double-stranded RNA-specific adenosine deaminase isoform X3 (adar), Xenopus tropicalis

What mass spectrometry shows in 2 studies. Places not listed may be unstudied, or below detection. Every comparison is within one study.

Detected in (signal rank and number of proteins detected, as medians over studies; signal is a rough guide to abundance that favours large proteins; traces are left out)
- stratum corneum  rank 150 of 290 (1 study)
- toe tip with claw  rank 660 of 2100 (1 study)
- toe tip  rank 1300 of 2300 (1 study)

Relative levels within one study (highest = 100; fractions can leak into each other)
- toe tip with claw 100, toe tip 21, back skin 9

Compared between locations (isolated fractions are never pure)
- Xenopus tropicalis | clawed inner toe tips vs back skin | 11-fold higher (n=3)